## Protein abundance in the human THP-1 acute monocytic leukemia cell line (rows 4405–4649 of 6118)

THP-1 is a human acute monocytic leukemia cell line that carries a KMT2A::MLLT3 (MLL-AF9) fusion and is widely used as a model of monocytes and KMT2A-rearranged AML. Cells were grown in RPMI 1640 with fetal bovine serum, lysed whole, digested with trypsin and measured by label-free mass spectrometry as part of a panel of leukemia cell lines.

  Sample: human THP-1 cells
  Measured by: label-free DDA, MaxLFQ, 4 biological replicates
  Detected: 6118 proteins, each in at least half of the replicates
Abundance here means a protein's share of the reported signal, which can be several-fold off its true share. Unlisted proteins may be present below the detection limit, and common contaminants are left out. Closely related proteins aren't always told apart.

| Rank | Gene | Accession | Name | Amount (ppm) |
| --- | --- | --- | --- | --- |
| 4405 | GLE1 | Q53GS7 | mRNA export factor GLE1 | 11 |
| 4406 | CETN3 | O15182 | Centrin-3 | 11 |
| 4407 | ARHGAP25 | P42331 | Rho GTPase-activating protein 25 | 11 |
| 4408 | L2HGDH | Q9H9P8 | L-2-hydroxyglutarate dehydrogenase, mitochondrial | 11 |
| 4409 | MED22 | Q15528 | Mediator of RNA polymerase II transcription subunit 22 | 11 |
| 4410 | ODR4 | Q5SWX8 | Protein odr-4 homolog | 11 |
| 4411 | TRAM1 | Q15629 | Translocating chain-associated membrane protein 1 | 11 |
| 4412 | RDH14 | Q9HBH5 | Retinol dehydrogenase 14 | 11 |
| 4413 | SETD7 | Q8WTS6 | Histone-lysine N-methyltransferase SETD7 | 11 |
| 4414 | C6orf120 | Q7Z4R8 | UPF0669 protein C6orf120 | 11 |
| 4415 | GNG10/DNAJC25 | P50151 | Guanine nucleotide-binding protein G(I)/G(S)/G(O) subunit gamma-10 | 11 |
| 4416 | BLOC1S5 | Q8TDH9 | Biogenesis of lysosome-related organelles complex 1 subunit 5 | 11 |
| 4417 | ZNF330 | Q9Y3S2 | Zinc finger protein 330 | 11 |
| 4418 | ARRDC1 | Q8N5I2 | Arrestin domain-containing protein 1 | 11 |
| 4419 | MPDU1 | O75352 | Mannose-P-dolichol utilization defect 1 protein | 11 |
| 4420 | PON2 | G3XAK4 | Paraoxonase | 11 |
| 4421 | ZNF384 | Q8TF68 | Zinc finger protein 384 | 11 |
| 4422 | CTTNBP2NL | Q9P2B4 | CTTNBP2 N-terminal-like protein | 11 |
| 4423 | MIEN1 | Q9BRT3 | Migration and invasion enhancer 1 | 11 |
| 4424 | TMX4 | Q9H1E5 | Thioredoxin-related transmembrane protein 4 | 11 |
| 4425 | PNPLA6 | Q8IY17 | Patatin-like phospholipase domain-containing protein 6 | 11 |
| 4426 | DOK2 | O60496 | Docking protein 2 | 11 |
| 4427 | KLHL6 | Q8WZ60 | Kelch-like protein 6 | 11 |
| 4428 | NAA35 | Q5VZE5 | N-alpha-acetyltransferase 35, NatC auxiliary subunit | 11 |
| 4429 | DERPC | P0CG12 | Decreased expression in renal and prostate cancer protein | 11 |
| 4430 | RRAGA/RRAGB | Q7L523 | Ras-related GTP-binding protein A | 11 |
| 4431 | ARID4B | Q4LE39 | AT-rich interactive domain-containing protein 4B | 11 |
| 4432 | UBE2H | P62256 | Ubiquitin-conjugating enzyme E2 H | 11 |
| 4433 | TOP3A | Q13472 | DNA topoisomerase 3-alpha | 11 |
| 4434 | WDR6 | Q9NNW5 | tRNA (34-2'-O)-methyltransferase regulator WDR6 | 11 |
| 4435 | RINT1 | Q6NUQ1 | RAD50-interacting protein 1 | 11 |
| 4436 | CRLF3 | Q8IUI8 | Cytokine receptor-like factor 3 | 11 |
| 4437 | RAD51 | Q06609 | DNA repair protein RAD51 homolog 1 | 11 |
| 4438 | ZNF22 | P17026 | Zinc finger protein 22 | 11 |
| 4439 | DPAGT1 | Q9H3H5 | UDP-N-acetylglucosamine--dolichyl-phosphate N-acetylglucosaminephosphotransferase | 11 |
| 4440 | PTGS1 | P23219 | Prostaglandin G/H synthase 1 | 11 |
| 4441 | APOOL | Q6UXV4 | MICOS complex subunit MIC27 | 11 |
| 4442 | TMEM201 | Q5SNT2 | Transmembrane protein 201 | 11 |
| 4443 | UBQLN2 | Q9UHD9 | Ubiquilin-2 | 11 |
| 4444 | TIMM21 | Q9BVV7 | Mitochondrial import inner membrane translocase subunit Tim21 | 11 |
| 4445 | PPP2R5A | Q15172 | Serine/threonine-protein phosphatase 2A 56 kDa regulatory subunit alpha isoform | 11 |
| 4446 | TMEM131 | Q92545 | Transmembrane protein 131 | 11 |
| 4447 | CASC3 | O15234 | Protein CASC3 | 11 |
| 4448 | NRDE2 | Q9H7Z3 | Nuclear exosome regulator NRDE2 | 11 |
| 4449 | CEP55 | Q53EZ4 | Centrosomal protein of 55 kDa | 11 |
| 4450 | SKA1 | Q96BD8 | SKA complex subunit 1 | 11 |
| 4451 | MRTFA | Q969V6 | Myocardin-related transcription factor A | 11 |
| 4452 | C8orf33 | Q9H7E9 | UPF0488 protein C8orf33 | 11 |
| 4453 | C3orf38 | Q5JPI3 | Uncharacterized protein C3orf38 | 11 |
| 4454 | CEP41 | Q9BYV8 | Centrosomal protein of 41 kDa | 11 |
| 4455 | SMG7 | Q92540 | Nonsense-mediated mRNA decay factor SMG7 | 11 |
| 4456 | CHMP2B | Q9UQN3 | Charged multivesicular body protein 2b | 11 |
| 4457 | TRAFD1 | O14545 | TRAF-type zinc finger domain-containing protein 1 | 11 |
| 4458 | MEAF6 | Q9HAF1 | Chromatin modification-related protein MEAF6 | 11 |
| 4459 | MVK | Q03426 | Mevalonate kinase | 11 |
| 4460 | DDX19B | Q9UMR2 | ATP-dependent RNA helicase DDX19B | 11 |
| 4461 | MGRN1 | O60291 | E3 ubiquitin-protein ligase MGRN1 | 11 |
| 4462 | NARS2 | Q96I59 | Asparaginyl-tRNA synthetase | 11 |
| 4463 | TTC38 | Q5R3I4 | Tetratricopeptide repeat protein 38 | 11 |
| 4464 | Mgu | P10746 | Uroporphyrinogen-III synthase | 11 |
| 4465 | RIOX2 | Q8IUF8 | Ribosomal oxygenase 2 | 11 |
| 4466 | KDM3A | Q9Y4C1 | Lysine-specific demethylase 3A | 11 |
| 4467 | TIPIN | Q9BVW5 | TIMELESS-interacting protein | 11 |
| 4468 | VPS8 | Q8N3P4 | Vacuolar protein sorting-associated protein 8 homolog | 11 |
| 4469 | ORC1 | Q13415 | Origin recognition complex subunit 1 | 11 |
| 4470 | SPAST | Q9UBP0 | Spastin | 11 |
| 4471 | YRDC | Q86U90 | Threonylcarbamoyl-AMP synthase | 11 |
| 4472 | ITGA7 | Q13683 | Integrin alpha-7 | 11 |
| 4473 | KDM4B | O94953 | Lysine-specific demethylase 4B | 11 |
| 4474 | VMA22 | Q96NT0 | Vacuolar ATPase assembly protein VMA22 | 11 |
| 4475 | TMED8 | Q6PL24 | Protein TMED8 | 11 |
| 4476 | ZCCHC17 | Q9NP64 | Zinc finger CCHC domain-containing protein 17 | 11 |
| 4477 | TRIP10 | Q15642 | Cdc42-interacting protein 4 | 11 |
| 4478 | TIMM8A | O60220 | Mitochondrial import inner membrane translocase subunit Tim8 A | 11 |
| 4479 | VPS41 | P49754 | Vacuolar protein sorting-associated protein 41 homolog | 11 |
| 4480 | LDB1 | Q86U70 | LIM domain-binding protein 1 | 10 |
| 4481 | INTS10 | Q9NVR2 | Integrator complex subunit 10 | 10 |
| 4482 | NUP42 | O15504 | Nucleoporin NUP42 | 10 |
| 4483 | TIGAR | Q9NQ88 | Fructose-2,6-bisphosphatase TIGAR | 10 |
| 4484 | NUDT16 | Q96DE0 | U8 snoRNA-decapping enzyme | 10 |
| 4485 | KNSTRN | Q9Y448 | Small kinetochore-associated protein | 10 |
| 4486 | ZNF512B | Q96KM6 | Zinc finger protein 512B | 10 |
| 4487 | NCK2 | O43639 | Cytoplasmic protein NCK2 | 10 |
| 4488 | TMEM38B | Q9NVV0 | Trimeric intracellular cation channel type B | 10 |
| 4489 | SYNJ2BP | P57105 | Synaptojanin-2-binding protein | 10 |
| 4490 | MOB3A | Q96BX8 | MOB kinase activator 3A | 10 |
| 4491 | ALDH3B1 | P43353 | Aldehyde dehydrogenase family 3 member B1 | 10 |
| 4492 | COMMD5 | Q9GZQ3 | COMM domain-containing protein 5 | 10 |
| 4493 | INTS12 | Q96CB8 | Integrator complex subunit 12 | 10 |
| 4494 | NRROS | Q86YC3 | Transforming growth factor beta activator LRRC33 | 10 |
| 4495 | AIFM2 | Q9BRQ8 | Ferroptosis suppressor protein 1 | 10 |
| 4496 | CWC25 | Q9NXE8 | Pre-mRNA-splicing factor CWC25 homolog | 10 |
| 4497 | DEFB1 | P60022 | Beta-defensin 1 | 10 |
| 4498 | HLA-E | P13747 | HLA class I histocompatibility antigen, alpha chain E | 10 |
| 4499 | EARS2 | Q5JPH6 | Nondiscriminating glutamyl-tRNA synthetase EARS2, mitochondrial | 10 |
| 4500 | TRAPPC1 | Q9Y5R8 | Trafficking protein particle complex subunit 1 | 10 |
| 4501 | POGLUT1 | Q8NBL1 | Protein O-glucosyltransferase 1 | 10 |
| 4502 | BRAP | Q7Z569 | BRCA1-associated protein | 10 |
| 4503 | MED28 | Q9H204 | Mediator of RNA polymerase II transcription subunit 28 | 10 |
| 4504 | TP53I11 | O14683 | Tumor protein p53-inducible protein 11 | 10 |
| 4505 | MTIF3 | Q9H2K0 | Translation initiation factor IF-3, mitochondrial | 10 |
| 4506 | WDR73 | Q6P4I2 | Integrator complex assembly factor WDR73 | 10 |
| 4507 | RICTOR | Q6R327 | Rapamycin-insensitive companion of mTOR | 10 |
| 4508 | MTHFS | P49914 | 5-formyltetrahydrofolate cyclo-ligase | 10 |
| 4509 | HDAC7 | Q8WUI4 | Histone deacetylase 7 | 10 |
| 4510 | SLC39A11 | Q8N1S5 | Zinc transporter ZIP11 | 10 |
| 4511 | METTL14 | Q9HCE5 | N(6)-adenosine-methyltransferase non-catalytic subunit METTL14 | 10 |
| 4512 | PUS7L | Q9H0K6 | Pseudouridylate synthase PUS7L | 10 |
| 4513 | MRPS33 | Q9Y291 | Small ribosomal subunit protein mS33 | 10 |
| 4514 | ASPH | Q12797 | Aspartyl/asparaginyl beta-hydroxylase | 10 |
| 4515 | JAK3 | P52333 | Tyrosine-protein kinase JAK3 | 10 |
| 4516 | ALDH7A1 | P49419 | Alpha-aminoadipic semialdehyde dehydrogenase | 10 |
| 4517 | SFXN2 | Q96NB2 | Sideroflexin-2 | 10 |
| 4518 | PTPRA | P18433 | Receptor-type tyrosine-protein phosphatase alpha | 10 |
| 4519 | WDR62 | O43379 | WD repeat-containing protein 62 | 10 |
| 4520 | TMEM11 | P17152 | Transmembrane protein 11, mitochondrial | 10 |
| 4521 | KIF14 | Q15058 | Kinesin-like protein KIF14 | 10 |
| 4522 | SEC11C | Q9BY50 | Signal peptidase complex catalytic subunit SEC11C | 10 |
| 4523 | MYB | P10242 | Transcriptional activator Myb | 10 |
| 4524 | CDS2 | O95674 | Phosphatidate cytidylyltransferase 2 | 10 |
| 4525 | LIPA | P38571 | Lysosomal acid lipase/cholesteryl ester hydrolase | 10 |
| 4526 | TAF2 | Q6P1X5 | Transcription initiation factor TFIID subunit 2 | 10 |
| 4527 | UXS1 | Q8NBZ7 | UDP-glucuronic acid decarboxylase 1 | 10 |
| 4528 | ATF7IP | Q6VMQ6 | Activating transcription factor 7-interacting protein 1 | 10 |
| 4529 | WDR41 | Q9HAD4 | WD repeat-containing protein 41 | 10 |
| 4530 | TFB1M | Q8WVM0 | Dimethyladenosine transferase 1, mitochondrial | 10 |
| 4531 | RPUSD3 | Q6P087 | Mitochondrial mRNA pseudouridine synthase RPUSD3 | 10 |
| 4532 | ATP2B1 | P20020 | Plasma membrane calcium-transporting ATPase 1 | 10 |
| 4533 | BANP | Q8N9N5 | Protein BANP | 10 |
| 4534 | ALDH1L2 | Q3SY69 | Mitochondrial 10-formyltetrahydrofolate dehydrogenase | 10 |
| 4535 | PURB | Q96QR8 | Transcriptional regulator protein Pur-beta | 10 |
| 4536 | STON1 | Q9Y6Q2 | Stonin-1 | 10 |
| 4537 | MLST8 | Q9BVC4 | Target of rapamycin complex subunit LST8 | 9.9 |
| 4538 | CEPT1 | Q9Y6K0 | Choline/ethanolaminephosphotransferase 1 | 9.9 |
| 4539 | CD276 | Q5ZPR3 | CD276 antigen | 9.9 |
| 4540 | GK/GK3 | P32189 | Glycerol kinase | 9.9 |
| 4541 | NPC1 | O15118 | NPC intracellular cholesterol transporter 1 | 9.9 |
| 4542 | CLP1 | Q92989 | Polyribonucleotide 5'-hydroxyl-kinase Clp1 | 9.9 |
| 4543 | SLC39A9 | Q9NUM3 | Zinc transporter ZIP9 | 9.9 |
| 4544 | UVRAG | Q9P2Y5 | UV radiation resistance-associated gene protein | 9.9 |
| 4545 | RECQL4 | O94761 | ATP-dependent DNA helicase Q4 | 9.9 |
| 4546 | SQLE | Q14534 | Squalene monooxygenase | 9.9 |
| 4547 | TARBP2 | Q15633 | RISC-loading complex subunit TARBP2 | 9.9 |
| 4548 | IL1RAP | Q9NPH3 | Interleukin-1 receptor accessory protein | 9.9 |
| 4549 | ECSIT | Q9BQ95 | Evolutionarily conserved signaling intermediate in Toll pathway, mitochondrial | 9.9 |
| 4550 | AAMDC | Q9H7C9 | Mth938 domain-containing protein | 9.8 |
| 4551 | SPTY2D1 | Q68D10 | Protein SPT2 homolog | 9.8 |
| 4552 | FXYD5 | Q96DB9 | FXYD domain-containing ion transport regulator 5 | 9.8 |
| 4553 | TRABD | Q9H4I3 | TraB domain-containing protein | 9.8 |
| 4554 | SPECC1L | Q69YQ0 | Cytospin-A | 9.8 |
| 4555 | DTD1 | Q8TEA8 | D-aminoacyl-tRNA deacylase 1 | 9.8 |
| 4556 | TRIM5 | Q9C035 | Tripartite motif-containing protein 5 | 9.8 |
| 4557 | ANKMY2 | Q8IV38 | Ankyrin repeat and MYND domain-containing protein 2 | 9.8 |
| 4558 | SENP1 | Q9P0U3 | Sentrin-specific protease 1 | 9.8 |
| 4559 | SIRT2 | Q8IXJ6 | NAD-dependent protein deacetylase sirtuin-2 | 9.8 |
| 4560 | ARIH2 | O95376 | E3 ubiquitin-protein ligase ARIH2 | 9.8 |
| 4561 | MTMR9 | Q96QG7 | Myotubularin-related protein 9 | 9.8 |
| 4562 | FHIP2A | Q5W0V3 | FHF complex subunit HOOK interacting protein 2A | 9.7 |
| 4563 | RABIF | P47224 | Guanine nucleotide exchange factor MSS4 | 9.7 |
| 4564 | LIN28B | Q6ZN17 | Protein lin-28 homolog B | 9.7 |
| 4565 | PRKD2 | Q9BZL6 | Serine/threonine-protein kinase D2 | 9.7 |
| 4566 | CHUK | O15111 | Inhibitor of nuclear factor kappa-B kinase subunit alpha | 9.7 |
| 4567 | SLAIN2 | Q9P270 | SLAIN motif-containing protein 2 | 9.7 |
| 4568 | HABP2 | Q14520 | Factor VII-activating protease | 9.7 |
| 4569 | TSR2 | Q969E8 | Pre-rRNA-processing protein TSR2 homolog | 9.7 |
| 4570 | TFDP1 | Q14186 | Transcription factor Dp-1 | 9.7 |
| 4571 | SLC30A7 | Q8NEW0 | Zinc transporter 7 | 9.7 |
| 4572 | ACYP1 | P07311 | Acylphosphatase-1 | 9.7 |
| 4573 | NSD3 | Q9BZ95 | Histone-lysine N-methyltransferase NSD3 | 9.7 |
| 4574 | TAF7 | Q15545 | Transcription initiation factor TFIID subunit 7 | 9.7 |
| 4575 | ZKSCAN1 | P17029 | Zinc finger protein with KRAB and SCAN domains 1 | 9.7 |
| 4576 | PBX2 | P40425 | Pre-B-cell leukemia transcription factor 2 | 9.7 |
| 4577 | C11orf68 | Q9H3H3 | UPF0696 protein C11orf68 | 9.7 |
| 4578 | MED27 | Q6P2C8 | Mediator of RNA polymerase II transcription subunit 27 | 9.7 |
| 4579 | CFAP298 | P57076 | Cilia- and flagella-associated protein 298 | 9.7 |
| 4580 | AP1S2 | P56377 | AP-1 complex subunit sigma-2 | 9.6 |
| 4581 | DPCD | Q9BVM2 | Protein DPCD | 9.6 |
| 4582 | TBC1D10B | Q4KMP7 | TBC1 domain family member 10B | 9.6 |
| 4583 | HIRA | P54198 | Protein HIRA | 9.6 |
| 4584 | FAM20B | O75063 | Glycosaminoglycan xylosylkinase | 9.6 |
| 4585 | UBE2D1/UBE2D4 | P51668 | Ubiquitin-conjugating enzyme E2 D1 | 9.6 |
| 4586 | RBL1 | P28749 | Retinoblastoma-like protein 1 | 9.6 |
| 4587 | SEC61G | P60059 | Protein transport protein Sec61 subunit gamma | 9.6 |
| 4588 | GLUL | P15104 | Glutamine synthetase | 9.6 |
| 4589 | ELMOD2 | Q8IZ81 | ELMO domain-containing protein 2 | 9.6 |
| 4590 | LIN7C | Q9NUP9 | Protein lin-7 homolog C | 9.6 |
| 4591 | RIMOC1 | A6NDU8 | RAB7A-interacting MON1-CCZ1 complex subunit 1 | 9.6 |
| 4592 | TANK | Q92844 | TRAF family member-associated NF-kappa-B activator | 9.6 |
| 4593 | RPP38 | P78345 | Ribonuclease P protein subunit p38 | 9.6 |
| 4594 | PHF2 | O75151 | Lysine-specific demethylase PHF2 | 9.6 |
| 4595 | HINT3 | Q9NQE9 | Adenosine 5'-monophosphoramidase HINT3 | 9.6 |
| 4596 | COG8 | Q96MW5 | Conserved oligomeric Golgi complex subunit 8 | 9.6 |
| 4597 | METTL26 | Q96S19 | Methyltransferase-like 26 | 9.6 |
| 4598 | KDELR1 | P24390 | ER lumen protein-retaining receptor 1 | 9.5 |
| 4599 | HAUS5 | O94927 | HAUS augmin-like complex subunit 5 | 9.5 |
| 4600 | LIN7A | O14910 | Protein lin-7 homolog A | 9.5 |
| 4601 | ATG13 | O75143 | Autophagy-related protein 13 | 9.5 |
| 4602 | SCRN2 | Q96FV2 | Secernin-2 | 9.5 |
| 4603 | SLC19A1 | P41440 | Reduced folate transporter | 9.5 |
| 4604 | WBP4 | O75554 | WW domain-binding protein 4 | 9.5 |
| 4605 | RARS2 | Q5T160 | Probable arginine--tRNA ligase, mitochondrial | 9.5 |
| 4606 | GALK2 | Q01415 | N-acetylgalactosamine kinase | 9.5 |
| 4607 | NACC1 | Q96RE7 | Nucleus accumbens-associated protein 1 | 9.5 |
| 4608 | RBM45 | Q8IUH3 | RNA-binding protein 45 | 9.5 |
| 4609 | ESS2 | Q96DF8 | Splicing factor ESS-2 homolog | 9.4 |
| 4610 | CDCA2 | Q69YH5 | Cell division cycle-associated protein 2 | 9.4 |
| 4611 | CDYL | Q9Y232 | Chromodomain Y-like protein | 9.4 |
| 4612 | CANT1 | Q8WVQ1 | Soluble calcium-activated nucleotidase 1 | 9.4 |
| 4613 | SAMD1 | Q6SPF0 | Sterile alpha motif domain-containing protein 1 | 9.4 |
| 4614 | SIRT1 | Q96EB6 | NAD-dependent protein deacetylase sirtuin-1 | 9.4 |
| 4615 | CHMP3 | Q9Y3E7 | Charged multivesicular body protein 3 | 9.4 |
| 4616 | CCNH | P51946 | Cyclin-H | 9.4 |
| 4617 | PRORP | O15091 | Mitochondrial ribonuclease P catalytic subunit | 9.4 |
| 4618 | LRSAM1 | Q6UWE0 | E3 ubiquitin-protein ligase LRSAM1 | 9.4 |
| 4619 | PYCR3 | Q53H96 | Pyrroline-5-carboxylate reductase 3 | 9.4 |
| 4620 | VAV2 | P52735 | Guanine nucleotide exchange factor VAV2 | 9.4 |
| 4621 | EMB | Q6PCB8 | Embigin | 9.4 |
| 4622 | ALG2 | Q9H553 | Alpha-1,3/1,6-mannosyltransferase ALG2 | 9.4 |
| 4623 | MAU2 | Q9Y6X3 | MAU2 chromatid cohesion factor homolog | 9.4 |
| 4624 | CCNB2 | O95067 | G2/mitotic-specific cyclin-B2 | 9.4 |
| 4625 | OSTM1 | Q86WC4 | Osteopetrosis-associated transmembrane protein 1 | 9.4 |
| 4626 | ARMC10 | Q8N2F6 | Armadillo repeat-containing protein 10 | 9.3 |
| 4627 | SKA3 | Q8IX90 | Spindle and kinetochore-associated protein 3 | 9.3 |
| 4628 | ELP5 | Q8TE02 | Elongator complex protein 5 | 9.3 |
| 4629 | TSSC4 | Q9Y5U2 | U5 small nuclear ribonucleoprotein TSSC4 | 9.3 |
| 4630 | PDE6D | O43924 | Retinal rod rhodopsin-sensitive cGMP 3',5'-cyclic phosphodiesterase subunit delta | 9.3 |
| 4631 | ABCD1 | P33897 | ATP-binding cassette sub-family D member 1 | 9.3 |
| 4632 | TIMM29 | Q9BSF4 | Mitochondrial import inner membrane translocase subunit Tim29 | 9.3 |
| 4633 | NT5DC2 | Q9H857 | 5'-nucleotidase domain-containing protein 2 | 9.3 |
| 4634 | NEMP1 | O14524 | Nuclear envelope integral membrane protein 1 | 9.3 |
| 4635 | BCKDK | O14874 | Branched-chain alpha-ketoacid dehydrogenase kinase | 9.3 |
| 4636 | WDR81 | Q562E7 | WD repeat-containing protein 81 | 9.3 |
| 4637 | MRPL21 | Q7Z2W9 | Large ribosomal subunit protein bL21m | 9.3 |
| 4638 | RB1CC1 | Q8TDY2 | RB1-inducible coiled-coil protein 1 | 9.3 |
| 4639 | RPF1 | Q9H9Y2 | Ribosome production factor 1 | 9.2 |
| 4640 | ACOT9 | Q9Y305 | Acyl-coenzyme A thioesterase 9, mitochondrial | 9.2 |
| 4641 | FABP3 | P05413 | Fatty acid-binding protein, heart | 9.2 |
| 4642 | TFAP4 | Q01664 | Transcription factor AP-4 | 9.2 |
| 4643 | DCP1B | Q8IZD4 | mRNA-decapping enzyme 1B | 9.2 |
| 4644 | ORC6 | Q9Y5N6 | Origin recognition complex subunit 6 | 9.2 |
| 4645 | NEK6 | Q9HC98 | Serine/threonine-protein kinase Nek6 | 9.2 |
| 4646 | TBC1D22A | Q8WUA7 | TBC1 domain family member 22A | 9.2 |
| 4647 | Q6ZSR9 | Q6ZSR9 | Uncharacterized protein FLJ45252 | 9.2 |
| 4648 | UNC119B | A6NIH7 | Protein unc-119 homolog B | 9.2 |
| 4649 | GMDS | O60547 | GDP-mannose 4,6 dehydratase | 9.2 |